Homo sapiens CNNM4 – Metal transporter CNNM4 (entries 1 to 159 of 319)

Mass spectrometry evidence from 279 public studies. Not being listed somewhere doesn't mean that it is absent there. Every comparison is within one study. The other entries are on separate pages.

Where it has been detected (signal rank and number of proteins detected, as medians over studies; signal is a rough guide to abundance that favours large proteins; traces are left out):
- BT-20 cells — rank 1700 of 8100 (1 study)
- naive pluripotent stem cells — rank 1400 of 4300 (1 study)
- K029A cells — rank 1800 of 6600 (1 study)
- colon goblet cells — rank 1800 of 6800 (1 study)
- D283 Med cells — rank 2300 of 9600 (1 study)
- GP2d cells — rank 1900 of 6200 (1 study)
- A673 cells — rank 2000 of 6300 (1 study)
- NCI-H1568 cells — rank 2200 of 7200 (1 study)
- N/TERT-1 keratinocytes — rank 2300 of 6900 (1 study)
- KM12 cells — rank 2300 of 6700 (1 study)
- proximal tubular epithelial cells — rank 2400 of 6400 (1 study)
- colon mucosa — rank 2100 of 4600 (2 studies, 1900 to 2200)
- LS180 cells — rank 3300 of 11000 (1 study)
- HSC-6 cells — rank 1800 of 3200 (1 study)
- cervical squamous cell carcinoma cells — rank 2600 of 6300 (1 study)
- Calu-3 cells (Homo sapiens with Severe acute respiratory syndrome coronavirus 2) — rank 2800 of 7400 (4 studies, 2000 to 4700)
- low-grade serous ovarian cancer cells — rank 1900 of 3400 (1 study)
- colon — rank 2200 of 4400 (3 studies, 1800 to 3800)
- MCF7-TR cells — rank 1900 of 3100 (1 study)
- OV231 cells — rank 2800 of 7200 (1 study)
- JJN-3 cells — rank 3100 of 8400 (1 study)
- HMy2.C1R cells — rank 3000 of 7700 (1 study)
- colorectal tumor — rank 3000 of 8000 (2 studies, 2500 to 3600)
- MCF-7 cells — rank 2800 of 6700 (16 studies, middle half 2000 to 3300)
- SU.86.86 cells — rank 3100 of 7900 (1 study)
- NIH:OVCAR-3 cells — rank 2500 of 4900 (1 study)
- NCI-H929 cells — rank 3300 of 8500 (1 study)
- iPSC-derived cortical neurons — rank 2400 of 4600 (1 study)
- pancreatic cancer cells — rank 2800 of 5900 (2 studies, 2700 to 2800)
- iPSC-derived cardiomyocytes — rank 3400 of 8600 (2 studies, 630 to 6100)
- skin — rank 2100 of 3400 (1 study)
- HFFF-TERT fibroblasts (Homo sapiens with Human betaherpesvirus 5) — rank 3200 of 7800 (1 study)
- SCC-25 cells — rank 2100 of 3300 (1 study)
- renal proximal tubular epithelial cells — rank 3200 of 7500 (1 study)
- JHOC-5 cells — rank 3100 of 6900 (2 studies, 2700 to 3400)
- mesangial cells — rank 3100 of 6800 (1 study)
- KM12L4a cells — rank 2900 of 5600 (1 study)
- A549 cells (Homo sapiens with Influenza A virus) — rank 3600 of 8800 (2 studies, 3300 to 3900)
- intestinal organoid monolayers (Homo sapiens with microbial community) — rank 3100 of 6300 (1 study)
- renal proximal tubular epithelial cells (Homo sapiens with BK polyomavirus) — rank 3300 of 7500 (1 study)
- Caco-2 cells (Homo sapiens with Severe acute respiratory syndrome coronavirus 2) — rank 3100 of 6300 (2 studies, 2700 to 3500)
- A549-hACE2 cells (Homo sapiens with Severe acute respiratory syndrome coronavirus 2) — rank 3200 of 6700 (1 study)
- pancreatic duct-like organoids — rank 2400 of 3900 (1 study)
- A549-hACE2 cells — rank 3200 of 6700 (1 study)
- T47D cells — rank 3000 of 5700 (4 studies, 1200 to 3700)
- colorectal cancer organoids — rank 3100 of 6300 (2 studies, 3100 to 3200)
- SK-BR-3 cells — rank 3000 of 5700 (2 studies, 2300 to 3600)
- bile duct — rank 2700 of 4600 (1 study)
- intestinal epithelial cell monolayers — rank 3000 of 5500 (1 study)
- H441 cells — rank 3600 of 7700 (2 studies, 3300 to 3800)
- colon organoids — rank 3000 of 5400 (2 studies, 1800 to 4200)
- SNU-C5 cells (Homo sapiens with Escherichia coli) — rank 3900 of 9100 (1 study)
- LM3 cells — rank 3000 of 5300 (1 study)
- BT-474 cells — rank 3700 of 7700 (2 studies, 3500 to 3800)
- SNU-C5 cells — rank 3700 of 8000 (1 study)
- VL-17A cells — rank 3300 of 6100 (1 study)
- KM12C cells — rank 3500 of 6800 (1 study)
- HFFF2 cells (Homo sapiens with Human betaherpesvirus 5) — rank 3500 of 6800 (1 study)
- SW1463 cells — rank 3900 of 8600 (1 study)
- urothelial cells — rank 3700 of 7500 (1 study)
- Caco-2 cells — rank 3400 of 6300 (2 studies, 3200 to 3500)
- A2780 cells — rank 3000 of 4900 (1 study)
- cerebellum — rank 2700 of 3900 (1 study)
- KYSE-270 cells — rank 3900 of 8300 (1 study)
- NALM-6 cells — rank 3900 of 8100 (1 study)
- AsPC-1 cells — rank 3500 of 6700 (1 study)
- U2OS cells — rank 3900 of 8000 (5 studies, 3600 to 5800)
- A-498 cells — rank 3700 of 7400 (1 study)
- pleura — rank 3200 of 5500 (1 study)
- LNCaP cells — rank 3500 of 6500 (4 studies, 2700 to 5000)
- urothelial cells (Homo sapiens with BK polyomavirus) — rank 3800 of 7500 (1 study)
- patient-derived tumoroids — rank 3600 of 6600 (1 study)
- KG-1 cells — rank 3400 of 6000 (1 study)
- Calu-3 cells — rank 3800 of 7400 (2 studies, 3000 to 4600)
- kidney tubular epithelial cells — rank 4300 of 9200 (1 study)
- HCCLM3 cells — rank 3400 of 5800 (1 study)
- liver metastasis — rank 3700 of 7000 (1 study)
- LS1034 cells — rank 3900 of 7900 (1 study)
- THP-1 cells — rank 3500 of 6100 (1 study)
- Huh7 cells — rank 4200 of 8600 (4 studies, 2800 to 5300)
- CD4+ T cells — rank 4000 of 7700 (2 studies, 2800 to 5100)
- gastric cancer cell lines — rank 3900 of 7500 (1 study)
- MDA-MB-468 cells — rank 3700 of 6700 (3 studies, 2400 to 4000)
- OVCAR-3 cells — rank 4200 of 8700 (2 studies, 2900 to 5500)
- HEK293T cells (Homo sapiens with Severe acute respiratory syndrome coronavirus 2) — rank 3300 of 5200 (1 study)
- HepG2 cells — rank 4100 of 7800 (10 studies, middle half 3500 to 4900)
- HL-60 cells — rank 3500 of 5700 (1 study)
- transplanted colon organoids — rank 3200 of 4700 (1 study)
- HEK293T cells — rank 3900 of 7100 (15 studies, middle half 3500 to 5000)
- T-REx-293 cells — rank 4400 of 8900 (1 study)
- TT cells — rank 4200 of 8100 (1 study)
- SD-1 cells — rank 3500 of 5700 (1 study)
- metastatic pancreatic ductal adenocarcinoma tumor — rank 3900 of 7000 (1 study)
- iPSC-derived microglia — rank 3900 of 6700 (2 studies, 3300 to 4400)
- pancreatic tumor — rank 4300 of 8200 (2 studies, 3700 to 4900)
- Mono-Mac-6 cells — rank 3700 of 6000 (1 study)
- ovarian tumor — rank 4500 of 8900 (1 study)
- iPSC-derived neural cells — rank 4400 of 8300 (1 study)
- Flp-In T-REx 293 cells — rank 4400 of 8300 (1 study)
- DU145 cells — rank 3700 of 6000 (1 study)
- enteroids — rank 3800 of 6300 (1 study)
- CaOV3 cells — rank 3400 of 5000 (1 study)
- prostate cancer cells — rank 4700 of 9600 (1 study)
- COR-L24 cells — rank 4400 of 8500 (1 study)
- 22Rv1 cells — rank 4100 of 7300 (1 study)
- MCF10A cells — rank 4200 of 7400 (3 studies, 2500 to 5600)
- KM12SM cells — rank 4000 of 6700 (1 study)
- SH-SY5Y cells — rank 4700 of 9400 (5 studies, 4500 to 6300)
- jejunal enteroids — rank 4000 of 6700 (1 study)
- HEK293 cells — rank 4500 of 8200 (11 studies, middle half 4400 to 5300)
- MIA PaCa-2 cells — rank 4000 of 6500 (4 studies, 3600 to 5400)
- HaCaT cells — rank 4600 of 8400 (3 studies, 4000 to 4700)
- IGROV1 cells — rank 3600 of 5200 (1 study)
- Kasumi-1 cells — rank 3800 of 5900 (1 study)
- HAP1 cells — rank 4200 of 7200 (6 studies, 1500 to 5500)
- iPSC-derived neurons — rank 4600 of 8200 (2 studies, 4500 to 4700)
- organotypic epidermis — rank 4200 of 6700 (1 study)
- A549 cells — rank 4600 of 7900 (11 studies, middle half 4200 to 5000)
- PLB-985 cells — rank 4000 of 5900 (1 study)
- NCI-H660 cells — rank 5000 of 9500 (1 study)
- K562 cells — rank 4400 of 7300 (5 studies, 2000 to 5700)
- embryonic stem cells — rank 4900 of 8900 (3 studies, 4100 to 5900)
- Ewing sarcoma cells — rank 4400 of 7300 (1 study)
- HaCaT cells (Homo sapiens with Human alphaherpesvirus 1) — rank 3900 of 5800 (1 study)
- mesenchymal stem cells — rank 4100 of 6300 (1 study)
- induced hepatocytes — rank 4000 of 5900 (1 study)
- THP-1 macrophages (Homo sapiens with Vaccinia virus) — rank 4400 of 7200 (1 study)
- head and neck squamous cell carcinoma tumor — rank 5000 of 9200 (1 study)
- OV81.2 cells — rank 4500 of 7200 (1 study)
- THP-1 macrophages — rank 4200 of 6300 (2 studies, 3700 to 4700)
- MM.1S cells — rank 4800 of 8300 (1 study)
- trophectoderm-like cells — rank 4900 of 8600 (1 study)
- HMC3 cells — rank 4800 of 8100 (2 studies, 4300 to 5300)
- RKO cells — rank 4600 of 7400 (1 study)
- BT-549 cells — rank 4600 of 7200 (2 studies, 4200 to 4900)
- PEO1 cells — rank 4300 of 6300 (1 study)
- A549 cells (Homo sapiens with Simian adenovirus Y25 with Severe acute respiratory syndrome coronavirus 2) — rank 4300 of 6400 (1 study)
- HT-29 cells — rank 5300 of 9400 (2 studies, 4600 to 5900)
- AML cells — rank 4400 of 6600 (1 study)
- cancer cell lines — rank 4400 of 6600 (1 study)
- HPAC cells — rank 4300 of 6100 (1 study)
- induced pluripotent stem cells — rank 4900 of 8000 (5 studies, 4300 to 5600)
- placenta barrier model — rank 4600 of 7000 (1 study)
- mammary xenograft tumor (Homo sapiens with Mus musculus) — rank 5000 of 8100 (1 study)
- induced neurons — rank 4900 of 7800 (2 studies, 3400 to 6500)
- cultured breast cell line — rank 4600 of 6900 (1 study)
- H1299 cells — rank 4900 of 7500 (2 studies, 4500 to 5300)
- PC-3 cells — rank 5100 of 8300 (2 studies, 4900 to 5300)
- OVCAR-8 cells — rank 4600 of 6600 (1 study)
- cultured cancer cells — rank 5200 of 8300 (1 study)
- 1321N1 cells — rank 5900 of 11000 (1 study)
- MDA-MB-231 cells — rank 4900 of 7000 (5 studies, 3900 to 6100)
- Jurkat cells — rank 5100 of 7800 (2 studies, 4100 to 6100)
- foreskin fibroblasts — rank 5000 of 7200 (1 study)
- KBM-7 cells — rank 5100 of 7500 (1 study)
- WM239A cells — rank 4900 of 7100 (1 study)
- embryoid bodies — rank 5000 of 7200 (1 study)
- GAMG cells — rank 5100 of 7400 (1 study)
- DLD-1 cells — rank 5800 of 9300 (2 studies, 5700 to 5800)